Ubiquitin conjugating enzyme E2 I (UBE2I) in Chlorocebus sabaeus [A0A0D9RH83]

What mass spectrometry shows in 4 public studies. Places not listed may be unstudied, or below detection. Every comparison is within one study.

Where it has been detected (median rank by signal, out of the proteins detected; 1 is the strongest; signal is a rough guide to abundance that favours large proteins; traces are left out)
  COS-7 cells; no. 1000 of 7900 (1 study)
  Vero E6 cells; no. 920 of 5100 (2 studies, 730 to 1100)
  Vero E6 cells (Chlorocebus sabaeus with Severe acute respiratory syndrome coronavirus 2); no. 1300 of 4400 (3 studies, 1100 to 1500)